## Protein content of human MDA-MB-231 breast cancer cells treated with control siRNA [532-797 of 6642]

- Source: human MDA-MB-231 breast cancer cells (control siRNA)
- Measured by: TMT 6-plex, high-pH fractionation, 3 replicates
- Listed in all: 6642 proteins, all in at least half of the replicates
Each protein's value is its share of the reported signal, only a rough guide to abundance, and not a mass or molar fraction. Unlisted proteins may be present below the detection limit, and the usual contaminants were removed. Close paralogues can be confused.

Rank,Symbol,Name,Abundance (ppm)
532,SART3,"Spliceosome associated factor 3, U4/U6 recycling protein",410
533,MYO1B,Unconventional myosin-Ib,410
534,HCFC1,HCF N-terminal chain 5,410
535,TBCA,Tubulin-specific chaperone A,410
536,ESYT1,Extended synaptotagmin-1,410
537,SEPTIN2,Septin-2,410
538,NUP93,Nuclear pore complex protein Nup93,410
539,NSF,Vesicle-fusing ATPase,410
540,PABPC4,Polyadenylate-binding protein 4,410
541,ALCAM,CD166 antigen,400
542,CNN3,Calponin-3,400
543,TPX2,Targeting protein for Xklp2,400
544,HSD17B4,Peroxisomal multifunctional enzyme type 2,400
545,GEMIN5,Gem-associated protein 5,400
546,PTPN1,Tyrosine-protein phosphatase non-receptor type 1,400
547,SMCHD1,Structural maintenance of chromosomes flexible hinge domain-containing protein 1,400
548,APMAP,Adipocyte plasma membrane-associated protein,400
549,DHX30,ATP-dependent RNA helicase DHX30,400
550,SLK,STE20-like serine/threonine-protein kinase,400
551,RANBP1,Ran-specific GTPase-activating protein,400
552,ACSL4,Long-chain-fatty-acid--CoA ligase 4,400
553,OPA1,"Dynamin-like GTPase OPA1, mitochondrial",400
554,HNRNPUL2,Heterogeneous nuclear ribonucleoprotein U-like protein 2,400
555,GPD2,"Glycerol-3-phosphate dehydrogenase, mitochondrial",400
556,MCM7,DNA replication licensing factor MCM7,400
557,PTPN11,Tyrosine-protein phosphatase non-receptor type 11,400
558,PHB1,Prohibitin 1,400
559,SMARCA5,SWI/SNF-related matrix-associated actin-dependent regulator of chromatin subfamily A member 5,400
560,PPP1CA,Serine/threonine-protein phosphatase PP1-alpha catalytic subunit,390
561,PDHB,"Pyruvate dehydrogenase E1 component subunit beta, mitochondrial",390
562,GTF2I,General transcription factor II-I,390
563,GFPT2,Glutamine--fructose-6-phosphate aminotransferase [isomerizing] 2,390
564,PAFAH1B1,Platelet-activating factor acetylhydrolase IB subunit beta,390
565,TXN,Thioredoxin,390
566,AIMP1,Aminoacyl tRNA synthase complex-interacting multifunctional protein 1,390
567,LARP1,La-related protein 1,390
568,STAU1,Double-stranded RNA-binding protein Staufen homolog 1,390
569,DPP3,Dipeptidyl peptidase 3,390
570,RTCB,RNA-splicing ligase RtcB homolog,390
571,PDS5A,Sister chromatid cohesion protein PDS5 homolog A,390
572,DDX17,Probable ATP-dependent RNA helicase DDX17,390
573,PLOD3,Multifunctional procollagen lysine hydroxylase and glycosyltransferase LH3,390
574,STAT1,Signal transducer and activator of transcription 1-alpha/beta,390
575,COLGALT1,Procollagen galactosyltransferase 1,390
576,PGD,"6-phosphogluconate dehydrogenase, decarboxylating",390
577,EIF3M,Eukaryotic translation initiation factor 3 subunit M,390
578,ADAR,Double-stranded RNA-specific adenosine deaminase,380
579,NOP58,Nucleolar protein 58,380
580,KARS1,Lysine--tRNA ligase,380
581,UBAP2L,Ubiquitin-associated protein 2-like,380
582,KLC2,Kinesin light chain 2,380
583,DLAT,"Dihydrolipoyllysine-residue acetyltransferase component of pyruvate dehydrogenase complex, mitochondrial",380
584,THRAP3,Thyroid hormone receptor-associated protein 3,380
585,FLII,Protein flightless-1 homolog,380
586,GSPT1,Eukaryotic peptide chain release factor GTP-binding subunit ERF3A,380
587,LETM1,Mitochondrial proton/calcium exchanger protein,380
588,HNRNPUL1,Heterogeneous nuclear ribonucleoprotein U-like protein 1,380
589,G6PD,Glucose-6-phosphate 1-dehydrogenase,380
590,TPD52L2,Tumor protein D54,380
591,SNRPD2,Small nuclear ribonucleoprotein Sm D2,380
592,DNAJB1,DnaJ homolog subfamily B member 1,380
593,DNM1L,Dynamin-1-like protein,380
594,RAB5C,Ras-related protein Rab-5C,380
595,VBP1,Prefoldin subunit 3,380
596,DLD,"Dihydrolipoyl dehydrogenase, mitochondrial",380
597,HPCAL1,Hippocalcin-like protein 1,380
598,GNAI2,Guanine nucleotide-binding protein G(i) subunit alpha-2,370
599,SOD1,Superoxide dismutase [Cu-Zn],370
600,SMS,Spermine synthase,370
601,PSMC6,26S protease regulatory subunit 10B,370
602,DNAJC7,DnaJ homolog subfamily C member 7,370
603,USP7,Ubiquitin carboxyl-terminal hydrolase 7,370
604,FBL,rRNA 2'-O-methyltransferase fibrillarin,370
605,SF3A3,Splicing factor 3A subunit 3,370
606,IGF2R,Cation-independent mannose-6-phosphate receptor,370
607,DNAJA1,DnaJ homolog subfamily A member 1,370
608,FXR1,RNA-binding protein FXR1,370
609,CS,"Citrate synthase, mitochondrial",370
610,RBBP7,Histone-binding protein RBBP7,370
611,GOLGA4,Golgin subfamily A member 4,370
612,MAT2A,S-adenosylmethionine synthase isoform type-2,370
613,PC,"Pyruvate carboxylase, mitochondrial",370
614,HMGA1,High mobility group protein HMG-I/HMG-Y,370
615,PPP1R12A,Protein phosphatase 1 regulatory subunit 12A,370
616,AFG3L2,Mitochondrial inner membrane m-AAA protease component AFG3L2,370
617,PSME3,Proteasome activator complex subunit 3,370
618,MCM5,DNA replication licensing factor MCM5,370
619,MCM2,DNA replication licensing factor MCM2,370
620,UGGT1,UDP-glucose:glycoprotein glucosyltransferase 1,370
621,RPL18,60S ribosomal protein L18,370
622,PACSIN2,Protein kinase C and casein kinase substrate in neurons protein 2,360
623,MSH6,DNA mismatch repair protein Msh6,360
624,USP5,Ubiquitin carboxyl-terminal hydrolase 5,360
625,BAZ1B,Tyrosine-protein kinase BAZ1B,360
626,CTPS1,CTP synthase 1,360
627,SSRP1,FACT complex subunit SSRP1,360
628,GAPVD1,GTPase-activating protein and VPS9 domain-containing protein 1,360
629,EIF3G,Eukaryotic translation initiation factor 3 subunit G,360
630,DPYSL2,Dihydropyrimidinase-related protein 2,360
631,SEC31A,Protein transport protein Sec31A,360
632,PFAS,Phosphoribosylformylglycinamidine synthase,360
633,H2BC20P,Putative histone H2B type 2-C,360
634,TOMM34,Mitochondrial import receptor subunit TOM34,360
635,LUC7L2,Putative RNA-binding protein Luc7-like 2,360
636,ALDH7A1,Alpha-aminoadipic semialdehyde dehydrogenase,350
637,IDE,Insulin-degrading enzyme,350
638,BSG,Basigin,350
639,TOMM40,Mitochondrial import receptor subunit TOM40 homolog,350
640,KIF4A,Chromosome-associated kinesin KIF4A,350
641,RPL27,Large ribosomal subunit protein eL27,350
642,RRP12,RRP12-like protein,350
643,MTA2,Metastasis-associated protein MTA2,350
644,PUF60,Poly(U)-binding-splicing factor PUF60,350
645,GOT1,"Aspartate aminotransferase, cytoplasmic",350
646,RPL28,Large ribosomal subunit protein eL28,350
647,RALY,RNA-binding protein Raly,350
648,VPS35,Vacuolar protein sorting-associated protein 35,350
649,HADHB,"Trifunctional enzyme subunit beta, mitochondrial",350
650,CUL2,Cullin-2,350
651,HNRNPAB,Heterogeneous nuclear ribonucleoprotein A/B,350
652,RAB7A,Ras-related protein Rab-7a,350
653,RHEB,GTP-binding protein Rheb,350
654,PRMT5,Protein arginine N-methyltransferase 5,340
655,DDOST,Dolichyl-diphosphooligosaccharide--protein glycosyltransferase 48 kDa subunit,340
656,GLRX3,Glutaredoxin-3,340
657,RPS6KA3,Ribosomal protein S6 kinase alpha-3,340
658,NCAPG,Condensin complex subunit 3,340
659,RNF213,E3 ubiquitin-protein ligase RNF213,340
660,RPL31,Large ribosomal subunit protein eL31,340
661,TMED10,Transmembrane emp24 domain-containing protein 10,340
662,SNRNP70,U1 small nuclear ribonucleoprotein 70 kDa,340
663,PRPF40A,Pre-mRNA-processing factor 40 homolog A,340
664,AP3D1,AP-3 complex subunit delta-1,340
665,RRM1,Ribonucleoside-diphosphate reductase large subunit,340
666,UGP2,UTP--glucose-1-phosphate uridylyltransferase,340
667,VAT1,Synaptic vesicle membrane protein VAT-1 homolog,340
668,PSMA5,Proteasome subunit alpha type-5,340
669,RBM14,RNA-binding protein 14,340
670,CYFIP1,Cytoplasmic FMR1-interacting protein 1,340
671,CPNE1,Copine-1,340
672,EIF4B,Eukaryotic translation initiation factor 4B,340
673,SRPRA,Signal recognition particle receptor subunit alpha,340
674,CEP170,Centrosomal protein of 170 kDa,340
675,APEX1,DNA repair nuclease/redox regulator APEX1,340
676,EIF5,Eukaryotic translation initiation factor 5,340
677,SLC25A13,"Electrogenic aspartate/glutamate antiporter SLC25A13, mitochondrial",330
678,PCBP2,Poly(rC)-binding protein 2,330
679,ACIN1,Apoptotic chromatin condensation inducer in the nucleus,330
680,HMGB2,High mobility group protein B2,330
681,LYAR,Cell growth-regulating nucleolar protein,330
682,COTL1,Coactosin-like protein,330
683,ATAD3A,ATPase family AAA domain-containing protein 3A,330
684,MAPK1,Mitogen-activated protein kinase 1,330
685,PITRM1,"Presequence protease, mitochondrial",330
686,WARS1,"Tryptophan--tRNA ligase, cytoplasmic",330
687,TSR1,Pre-rRNA-processing protein TSR1 homolog,330
688,EHD4,EH domain-containing protein 4,330
689,EGFR,Epidermal growth factor receptor,330
690,PSMB5,Proteasome subunit beta type-5,330
691,HNRNPA0,Heterogeneous nuclear ribonucleoprotein A0,330
692,RTN4,Reticulon-4,330
693,ADH5,Alcohol dehydrogenase class-3,330
694,REXO2,"Oligoribonuclease, mitochondrial",330
695,RAPH1,Ras-associated and pleckstrin homology domains-containing protein 1,330
696,TUBB6,Tubulin beta-6 chain,330
697,ACACA,Acetyl-CoA carboxylase 1,330
698,CAPNS1,Calpain small subunit 1,330
699,S100A10,Protein S100-A10,320
700,NUP155,Nuclear pore complex protein Nup155,320
701,GBF1,Golgi-specific brefeldin A-resistance guanine nucleotide exchange factor 1,320
702,GSS,Glutathione synthetase,320
703,SEC22B,Vesicle-trafficking protein SEC22b,320
704,GOLGB1,Golgin subfamily B member 1,320
705,SON,Protein SON,320
706,NUP98,Nuclear pore complex protein Nup98-Nup96,320
707,SRP54,Signal recognition particle subunit SRP54,320
708,SERPINB6,Serpin B6,320
709,HM13,Signal peptide peptidase,320
710,GLOD4,Glyoxalase domain-containing protein 4,320
711,ATP1B1,Sodium/potassium-transporting ATPase subunit beta-1,320
712,SUB1,Activated RNA polymerase II transcriptional coactivator p15,320
713,ERO1A,ERO1-like protein alpha,320
714,CDC5L,Cell division cycle 5-like protein,320
715,EPB41L2,Band 4.1-like protein 2,320
716,RPL11,Large ribosomal subunit protein uL5,320
717,DYNC1LI1,Cytoplasmic dynein 1 light intermediate chain 1,320
718,OAT,"Ornithine aminotransferase, mitochondrial",320
719,RBM39,RNA-binding protein 39,320
720,BTF3,Transcription factor BTF3,310
721,SAMHD1,Deoxynucleoside triphosphate triphosphohydrolase SAMHD1,310
722,U2AF2,Splicing factor U2AF 65 kDa subunit,310
723,API5,Apoptosis inhibitor 5,310
724,P3H1,Prolyl 3-hydroxylase 1,310
725,RPL21,Large ribosomal subunit protein eL21,310
726,RAB3GAP2,Rab3 GTPase-activating protein non-catalytic subunit,310
727,LMAN1,Protein ERGIC-53,310
728,EIF4H,Eukaryotic translation initiation factor 4H,310
729,POLR1A,DNA-directed RNA polymerase I subunit RPA1,310
730,KIF11,Kinesin-like protein KIF11,310
731,RPL32,60S ribosomal protein L32,310
732,FUBP1,Far upstream element-binding protein 1,310
733,PPP5C,Serine/threonine-protein phosphatase 5,310
734,CLIC4,Chloride intracellular channel protein 4,310
735,RPL26,Large ribosomal subunit protein uL24,310
736,GNL3,Guanine nucleotide-binding protein-like 3,310
737,AP3B1,AP-3 complex subunit beta-1,310
738,AHSA1,Activator of 90 kDa heat shock protein ATPase homolog 1,310
739,SVIL,Supervillin,310
740,XPOT,Exportin-T,300
741,FEN1,Flap endonuclease 1,300
742,HLA-B,"HLA class I histocompatibility antigen, B alpha chain",300
743,TNKS1BP1,182 kDa tankyrase-1-binding protein,300
744,HNRNPF,Heterogeneous nuclear ribonucleoprotein F,300
745,NOP2,28S rRNA (cytosine(4447)-C(5))-methyltransferase,300
746,CMPK1,UMP-CMP kinase,300
747,CENPF,Centromere protein F,300
748,CPD,Carboxypeptidase D,300
749,KIAA1524,Protein CIP2A,300
750,MAP2K2,Dual specificity mitogen-activated protein kinase kinase 2,300
751,RAB14,Ras-related protein Rab-14,300
752,ANXA11,Annexin A11,300
753,ADSL,Adenylosuccinate lyase,300
754,UTRN,Utrophin,300
755,AGPS,"Alkyldihydroxyacetonephosphate synthase, peroxisomal",300
756,FARSB,Phenylalanine--tRNA ligase beta subunit,300
757,DSP,Desmoplakin,300
758,MAGED2,Melanoma-associated antigen D2,300
759,GLO1,Lactoylglutathione lyase,300
760,ABCD3,ATP-binding cassette sub-family D member 3,300
761,RIF1,Telomere-associated protein RIF1,300
762,SEC24C,Protein transport protein Sec24C,300
763,PPP2R5D,Serine/threonine-protein phosphatase 2A 56 kDa regulatory subunit delta isoform,300
764,KHDRBS1,"KH domain-containing, RNA-binding, signal transduction-associated protein 1",300
765,ZC3H15,Zinc finger CCCH domain-containing protein 15,300
766,UTP20,Small subunit processome component 20 homolog,300
767,ATP6V1A,V-type proton ATPase catalytic subunit A,300
768,SLC1A5,Neutral amino acid transporter B(0),300
769,FUBP3,Far upstream element-binding protein 3,300
770,CSNK2A1,CSNK2A1 protein,300
771,EEF1A2,Elongation factor 1-alpha 2,290
772,CPOX,"Oxygen-dependent coproporphyrinogen-III oxidase, mitochondrial",290
773,PEBP1,Phosphatidylethanolamine-binding protein 1,290
774,NMT1,Glycylpeptide N-tetradecanoyltransferase 1,290
775,TRIP10,Cdc42-interacting protein 4,290
776,CNOT1,CCR4-NOT transcription complex subunit 1,290
777,PSMB2,Proteasome subunit beta type-2,290
778,PDCD11,Protein RRP5 homolog,290
779,PSMD5,26S proteasome non-ATPase regulatory subunit 5,290
780,PEDS1-UBE2V1,HCG2044781,290
781,ALDH9A1,4-trimethylaminobutyraldehyde dehydrogenase,290
782,OGA,Protein O-GlcNAcase,290
783,ITGA3,Integrin alpha-3,290
784,ANKRD17,Ankyrin repeat domain-containing protein 17,290
785,ARHGEF1,Rho guanine nucleotide exchange factor 1,290
786,HSD17B10,3-hydroxyacyl-CoA dehydrogenase type-2,290
787,ERLIN1,Erlin-1,290
788,THOP1,Thimet oligopeptidase,290
789,PPP6R3,Serine/threonine-protein phosphatase 6 regulatory subunit 3,290
790,PPP2CB,Serine/threonine-protein phosphatase 2A catalytic subunit beta isoform,290
791,EXOSC10,Exosome complex component 10,290
792,GALNT2,Polypeptide N-acetylgalactosaminyltransferase 2,290
793,MSH2,DNA mismatch repair protein Msh2,290
794,DDX42,ATP-dependent RNA helicase DDX42,290
795,IPO9,Importin-9,290
796,AK2,"Adenylate kinase 2, mitochondrial",290
797,CLUH,Clustered mitochondria protein homolog,290